Title: Arabidopsis thaliana PDH2 – Pyruvate dehydrogenase E1 component subunit beta-1, mitochondrial

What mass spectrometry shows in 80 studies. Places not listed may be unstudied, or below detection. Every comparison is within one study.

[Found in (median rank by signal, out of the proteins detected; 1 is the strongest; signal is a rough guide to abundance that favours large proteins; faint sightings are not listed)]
* cultured cells [#190 of 3500 (3 studies, 110 to 220)]
* cell suspension culture [#230 of 4800 (1 study)]
* root [#320 of 4800 (7 studies, 90 to 390)]
* leaf epidermis (Arabidopsis thaliana with Fusarium graminearum) [#290 of 3600 (1 study)]
* leaf epidermis [#330 of 3700 (1 study)]
* seedling [#350 of 3800 (21 studies, middle half 270 to 460)]
* seedling (Arabidopsis thaliana with Actinacidiphila cocklensis) [#300 of 2400 (1 study)]
* leaf trichomes [#200 of 940 (1 study)]
* seedling (Arabidopsis thaliana with Actinacidiphila bryophytorum) [#320 of 2400 (1 study)]
* shoot [#430 of 4100 (6 studies, 150 to 710)]
* dry seed [#410 of 2800 (1 study)]
* leaf [#360 of 2100 (17 studies, middle half 290 to 450)]
* rosette [#400 of 2500 (5 studies, 290 to 1100)]
* whole plant [#560 of 4600 (5 studies, 320 to 1400)]
* mature pollen [#520 of 3700 (1 study)]
* seed [#630 of 4600 (2 studies, 620 to 640)]

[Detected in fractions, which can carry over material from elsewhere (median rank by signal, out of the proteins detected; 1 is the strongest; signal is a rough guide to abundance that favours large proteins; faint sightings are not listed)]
* pollen, mitochondria [#40 of 880 (1 study)]
* cell suspension culture, soluble fraction [#130 of 6000 (1 study)]
* cultured cells, clathrin-coated vesicles [#100 of 3400 (1 study)]
* hypocotyl, cytosol [#180 of 2900 (1 study)]
* seed, monosomes [#440 of 6300 (1 study)]
* chloroplasts [#340 of 3700 (1 study)]
* seed, polysomes [#470 of 5300 (1 study)]
* leaf, cell wall [#310 of 2300 (1 study)]
* leaf, Golgi apparatus [#220 of 730 (1 study)]
* hypocotyl, membranes [#240 of 910 (1 study)]
* leaf, membranes [#420 of 2600 (1 study)]
* leaf, thylakoid membranes [#280 of 1100 (2 studies, 270 to 290)]
* shoot, thylakoids [#580 of 2600 (1 study)]
* root, plasma membrane [#930 of 4800 (1 study)]
* inflorescence, nuclei-enriched extract [#960 of 3200 (1 study)]

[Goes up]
* seeds of Arabidopsis thaliana Col-0 | 26 h vs 6 h after imbibition | 1.7× (n=3)
* seeds of Arabidopsis thaliana accession Col-0 | imbibed (48 h) vs freshly harvested seeds, polysomal fraction | 4.5× (n=3)
* seeds of Arabidopsis thaliana accession Cvi-0 | imbibed (48 h) vs after-ripened seeds, monosomal fraction | 2.5× (n=3)

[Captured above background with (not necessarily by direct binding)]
* mitochondria from flower buds of Arabidopsis thaliana expressing the IMTACT construct | IMTACT affinity-purified vs crude mitochondrial fraction, flower buds | 2.4× (n=4)
* streptavidin pull-downs of mitochondria from Arabidopsis thaliana root cell cultures | MTF BirA mitochondrial pull-down vs wild-type control pull-down | 2.7× (n=3)
* mRACE affinity purifications from Arabidopsis thaliana root cultures | mRACE pull-down of MTF-labelled mitochondria vs wild-type negative control, root cultures | 2.7× (n=3)
* mRACE affinity purifications from seedlings of Arabidopsis thaliana | mRACE pull-down of MTF-labelled mitochondria vs wild-type negative control, seedlings | 2.2× (n=4)
* anti-GFP pull-downs from three-week-old Arabidopsis thaliana plants | SWP73A-YFP pull-down vs YFP-only control | 32× (n=6)
* anti-GFP pull-downs from three-week-old Arabidopsis thaliana plants | SWP73B-YFP pull-down vs YFP-only control | 21× (n=6)
* anti-GFP pull-downs from three-week-old Arabidopsis thaliana plants | SWI3D-YFP pull-down vs YFP-only control | 3.2× (n=3)
* streptavidin pull-downs of biotinylated proteins from Arabidopsis thaliana seedlings | Turbo-FMT pull-down vs Turbo-YFP pull-down | 3.7× (n=3)